**Mus musculus Acss1 (Acetyl-coenzyme A synthetase 2-like, mitochondrial) (entries 1 to 157 of 314)**

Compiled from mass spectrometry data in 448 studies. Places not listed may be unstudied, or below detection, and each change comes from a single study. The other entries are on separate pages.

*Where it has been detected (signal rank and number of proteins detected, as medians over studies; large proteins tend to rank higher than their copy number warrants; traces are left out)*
- cardiomyocytes; #120 of 1600 (4 studies, 93 to 190)
- heart infarct border zone; #160 of 2900 (1 study)
- left ventricle; #200 of 4600 (7 studies, 120 to 470)
- right ventricle; #220 of 4800 (4 studies, 210 to 420)
- right atrium; #250 of 5500 (2 studies, 210 to 280)
- left atrium; #240 of 5300 (2 studies, 210 to 270)
- kidney; #240 of 4600 (29 studies, middle half 160 to 400)
- alveolar type 2 cells; #220 of 3700 (1 study)
- heart; #220 of 3300 (40 studies, middle half 190 to 270)
- heart left ventricle; #200 of 2500 (8 studies, middle half 180 to 300)
- kidney (Mus musculus with Mouse kidney parvovirus); #250 of 2100 (1 study)
- kidney tubules; #450 of 6100 (2 studies, 310 to 600)
- skeletal muscle fibers; #260 of 1800 (1 study)
- kidney cortex; #260 of 1700 (2 studies, 220 to 290)
- type II pneumocytes; #260 of 1600 (1 study)
- diaphragm; #540 of 6100 (1 study)
- submandibular gland; #420 of 3900 (1 study)
- brown adipose tissue; #430 of 3800 (12 studies, middle half 260 to 550)
- glomerulus; #470 of 4200 (5 studies, 340 to 4400)
- astrocytes; #630 of 6800 (2 studies, 380 to 880)
- colon epithelium (Mus musculus with Citrobacter rodentium); #630 of 6300 (1 study)
- adipose tissue; #680 of 6500 (1 study)
- colon epithelial cells; #640 of 5800 (4 studies, 390 to 930)
- spleen B cells; #660 of 5900 (2 studies, 610 to 700)
- large intestine; #780 of 7300 (1 study)
- proximal colon; #700 of 5900 (1 study)
- lacrimal gland; #360 of 1500 (1 study)
- sublingual gland; #590 of 3900 (1 study)
- gastric epithelial cells; #630 of 4400 (1 study)
- spinal cord stem cell cultures; #740 of 4900 (1 study)
- bone marrow pro/pre-B cells; #690 of 4200 (1 study)
- small intestine epithelium; #720 of 4200 (2 studies, 660 to 780)
- soleus muscle; #680 of 3500 (8 studies, middle half 480 to 900)
- intestinal epithelial cells; #980 of 7300 (1 study)
- distal colon; #890 of 6000 (1 study)
- neural progenitor cells; #390 of 1100 (1 study)
- stomach; #1100 of 7700 (3 studies, 790 to 1700)
- cortical cultures; #840 of 4200 (1 study)
- cecum; #840 of 4200 (1 study)
- trachea; #470 of 1300 (1 study)
- marginal zone B cells; #960 of 4900 (1 study)
- splenic marginal zone B cells; #960 of 4900 (1 study)
- glomeruli; #1400 of 9700 (1 study)
- lung; #1000 of 5400 (20 studies, middle half 910 to 1400)
- B cells; #1100 of 6000 (3 studies, 500 to 3400)
- ileum; #1100 of 6100 (1 study)
- brain endothelial cells; #990 of 4900 (4 studies, 670 to 1700)
- cortical cultures (Mus musculus with Human alphaherpesvirus 1); #910 of 4100 (1 study)
- mixed forebrain culture; #840 of 3300 (1 study)
- reticulocytes; #670 of 2000 (1 study)
- midbrain; #1100 of 5100 (1 study)
- forebrain; #1300 of 7600 (1 study)
- spleen; #1300 of 7000 (10 studies, middle half 1000 to 1700)
- splenic red pulp macrophages; #1200 of 6400 (1 study)
- preCFU-E bone marrow progenitors; #1100 of 4400 (1 study)
- alveolar macrophages; #1000 of 4000 (1 study)
- nucleus accumbens; #1200 of 5400 (1 study)
- intestinal organoids; #1100 of 4600 (3 studies, 880 to 1400)
- naive CD4+ T cells; #1100 of 4200 (2 studies, 430 to 1800)
- ovary; #1300 of 5900 (1 study)
- bone marrow; #1400 of 6200 (3 studies, 920 to 2600)
- colon absorptive progenitor cells; #710 of 1600 (1 study)
- thalamus; #1700 of 8800 (1 study)
- colon crypt stem cells; #720 of 1600 (1 study)
- microglia; #1400 of 6000 (9 studies, middle half 1100 to 1700)
- rectus femoris muscle; #970 of 2700 (1 study)
- kidney glomerulus; #1800 of 8800 (1 study)
- aortic root; #930 of 2400 (1 study)
- triceps brachii muscle; #840 of 2000 (1 study)
- calvaria; #1300 of 4600 (1 study)
- dorsal root ganglion macrophages; #820 of 1900 (1 study)
- colon (Mus musculus with Citrobacter rodentium); #1300 of 4700 (1 study)
- colon enterocytes; #750 of 1500 (1 study)
- hypothalamus; #1500 of 6200 (6 studies, 65 to 2300)
- liver-recruited macrophages; #1300 of 4600 (1 study)
- muscle-tendon junction; #1100 of 3400 (1 study)
- colon; #1200 of 3700 (10 studies, middle half 1000 to 1400)
- naive CD8+ T cells; #1400 of 4700 (2 studies, 1100 to 1700)
- thoracic aorta; #1800 of 7900 (1 study)
- testis; #1500 of 5200 (9 studies, middle half 1100 to 1600)
- suprachiasmatic nucleus; #830 of 1500 (1 study)
- Paneth cells; #1500 of 4600 (1 study)
- activated B cells; #1900 of 7800 (2 studies, 1300 to 2500)
- intestine; #1900 of 7600 (3 studies, 1500 to 2500)
- jejunum; #1600 of 5400 (3 studies, 1100 to 2500)
- colon secretory progenitor cells; #750 of 1100 (1 study)
- preMegE bone marrow progenitors; #1500 of 4200 (1 study)
- Paneth cells (Mus musculus with Salmonella enterica); #1500 of 4600 (1 study)
- pelvis; #1800 of 6100 (1 study)
- femur; #1800 of 6200 (1 study)
- preosteoclasts; #1700 of 5600 (1 study)
- small intestine; #1800 of 6000 (2 studies, 1300 to 2300)
- forearm bone; #1900 of 6400 (1 study)
- intestinal crypts; #1500 of 4100 (1 study)
- pre-B cells; #1300 of 3000 (2 studies, 1000 to 1500)
- fetal liver HSPCs; #1500 of 3800 (1 study)
- lung neutrophils; #1500 of 3800 (1 study)
- thymus; #2200 of 7800 (3 studies, 1300 to 2300)
- T cells; #2000 of 6100 (3 studies, 1300 to 5100)
- lineage-negative bone marrow cells; #1600 of 4000 (1 study)
- tibialis anterior muscle; #1200 of 2500 (2 studies, 1000 to 1500)
- gastrocnemius muscle; #1600 of 3800 (4 studies, 1200 to 2000)
- quadriceps muscle; #1800 of 4700 (2 studies, 1500 to 2100)
- skeletal muscle; #1600 of 3600 (11 studies, middle half 1200 to 1800)
- neural stem cells; #1700 of 4000 (3 studies, 330 to 2000)
- cortical GFP-negative cells; #1700 of 3900 (2 studies, 1500 to 2000)
- embryonic cerebral cortex; #2200 of 6200 (2 studies, 2100 to 2200)
- corpus callosum; #2000 of 5100 (2 studies, 1700 to 2300)
- cortical astrocytes; #2300 of 6500 (1 study)
- cerebral cortex; #2200 of 6300 (11 studies, middle half 2100 to 2600)
- brain; #2100 of 5700 (34 studies, middle half 1700 to 2500)
- hippocampal neurons; #2400 of 7300 (2 studies, 2400 to 2500)
- cortical neurons (Mus musculus with West Nile virus); #2000 of 4800 (1 study)
- spinal cord; #2100 of 5400 (2 studies, 1800 to 2400)
- gonadal adipose tissue; #2300 of 6400 (1 study)
- hippocampus; #2100 of 4900 (30 studies, middle half 1900 to 2500)
- muscle; #1700 of 3500 (1 study)
- blood myeloid cells; #2300 of 6000 (1 study)
- sperm; #2000 of 4700 (2 studies, 1100 to 2900)
- spinal cord macrophages; #2700 of 8400 (1 study)
- blastocyst; #2000 of 4300 (2 studies, 1800 to 2100)
- blood basophils; #1800 of 3700 (1 study)
- cortex; #2200 of 5400 (2 studies, 2100 to 2300)
- CD4+ T cells; #2600 of 7100 (7 studies, 1900 to 3900)
- cultured microglia; #2600 of 7000 (1 study)
- tendon; #1900 of 3600 (1 study)
- peritoneal mast cells; #2200 of 4700 (1 study)
- primary neurons; #3000 of 9200 (1 study)
- spleen T cells; #1900 of 3300 (1 study)
- hematopoietic progenitor cells; #2600 of 6600 (1 study)
- natural killer cells; #2300 of 4600 (1 study)
- MutuDC cells; #2700 of 6400 (1 study)
- cortical neurons; #2500 of 5500 (7 studies, 2100 to 3400)
- CD8+ T cells; #2800 of 6800 (7 studies, 1100 to 4600)
- glomerular endothelial cells; #2200 of 4000 (1 study)
- cortico-hippocampal neurons; #2200 of 4000 (1 study)
- pancreas; #3100 of 7400 (2 studies, 2700 to 3400)
- prefrontal cortex; #2700 of 5600 (4 studies, 2300 to 3100)
- activated CD4+ T cells; #2500 of 4800 (1 study)
- peritoneal exudate cells; #2500 of 4700 (1 study)
- inhibitory forebrain neurons; #2300 of 3800 (1 study)
- brainstem; #2200 of 3300 (1 study)
- cerebellum; #3000 of 6300 (6 studies, 1500 to 3700)
- Th17 cells; #2900 of 6000 (1 study)
- mesangial cells; #2200 of 3500 (1 study)
- striatum; #2900 of 5700 (7 studies, 1300 to 3100)
- subcutaneous white adipose tissue; #3000 of 6100 (3 studies, 2300 to 3400)
- blood progenitor cells; #3600 of 8300 (1 study)
- dentate gyrus; #2700 of 4700 (1 study)
- back skin; #2400 of 3600 (1 study)
- olfactory bulb; #2500 of 3600 (3 studies, 1200 to 2600)
- podocytes; #2400 of 3500 (1 study)
- subcutaneous adipose tissue; #3800 of 8700 (1 study)
- aorta; #2700 of 4400 (3 studies, 2300 to 2900)
- lung tumor; #2900 of 5000 (2 studies, 2800 to 3100)
- spermatogonia; #3500 of 7300 (1 study)
- visceral adipose tissue; #3900 of 8700 (1 study)